Saccharomyces cerevisiae YJR011C, Uncharacterized protein YJR011C

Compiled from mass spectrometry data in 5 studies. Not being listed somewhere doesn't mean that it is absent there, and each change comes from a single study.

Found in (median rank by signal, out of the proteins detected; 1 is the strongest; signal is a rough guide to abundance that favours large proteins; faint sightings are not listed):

- cultured cells	no. 2200 of 4100 (3 studies, 2100 to 2600)

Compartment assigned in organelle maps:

- cytosol	yeast cells

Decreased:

- clarified lysate of Saccharomyces cerevisiae BY4742 cells from log-phase culture | desiccated and rehydrated soluble fraction vs total lysate | 1.9-fold (n=3)